TMED7 (Transmembrane emp24 domain-containing protein 7), Sus scrofa [A0A286ZPD7]

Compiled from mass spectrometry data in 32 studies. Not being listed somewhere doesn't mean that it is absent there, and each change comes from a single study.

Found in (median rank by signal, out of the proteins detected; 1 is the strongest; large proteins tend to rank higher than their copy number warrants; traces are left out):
* pituitary gland	#260 of 6400 (1 study)
* pancreas	#510 of 6500 (2 studies, 330 to 690)
* pancreatic ductal organoids	#790 of 8300 (1 study)
* articular cartilage	#250 of 520 (1 study)
* liver	#740 of 3700 (2 studies, 500 to 980)
* glomerulus	#470 of 1400 (1 study)
* anterior pituitary cells	#1100 of 6400 (1 study)
* artery	#670 of 2100 (1 study)
* jejunum	#540 of 1300 (1 study)
* distal colon	#860 of 3200 (1 study)
* jejunum (Sus scrofa domesticus with Porcine epidemic diarrhea virus)	#540 of 1300 (1 study)
* endometrium	#1100 of 5100 (1 study)
* proximal colon	#970 of 3500 (1 study)
* peripheral blood mononuclear cells	#890 of 2800 (1 study)
* granulosa cells	#1000 of 3700 (2 studies, 460 to 1600)
* lung	#1100 of 4200 (2 studies, 960 to 1300)
* airway leukocytes	#980 of 2400 (1 study)
* duodenum	#1200 of 3500 (1 study)
* cecum	#1300 of 3500 (1 study)
* lung lower lobe	#1200 of 3200 (1 study)
* lung	#1400 of 4600 (1 study)
* left atrium	#1500 of 5200 (1 study)
* lung upper lobe	#1200 of 2900 (1 study)
* breast	#1100 of 2200 (1 study)
* oocytes	#960 of 1700 (1 study)
* ileum	#1400 of 3300 (1 study)
* IPEC-J2 cells	#1100 of 2000 (1 study)
* right atrium	#1900 of 5200 (1 study)
* IPEC-J2 cells (Sus scrofa with Salmonella enterica)	#1200 of 2100 (1 study)
* longissimus dorsi muscle	#1900 of 5100 (1 study)
* vocal fold	#1100 of 1600 (1 study)
* jejunum	#1600 of 3500 (1 study)
* kidney	#1800 of 3300 (1 study)
* heart left ventricle	#1900 of 3500 (1 study)
* caudate nucleus	#2500 of 5100 (1 study)
* skeletal muscle	#2000 of 3000 (1 study)
* right ventricle	#2800 of 5000 (1 study)
* cerebral cortex	#2900 of 4600 (1 study)

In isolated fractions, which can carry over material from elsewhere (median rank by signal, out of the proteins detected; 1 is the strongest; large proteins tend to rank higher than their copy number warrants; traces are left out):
* liver, microsomes	#380 of 1800 (1 study)
* gastric parietal cells, stimulation-associated vesicles	#510 of 2400 (1 study)

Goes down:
* backfat of Ningxiang barrow pigs | 360 days vs 60 days of age | 1.3× (n=3)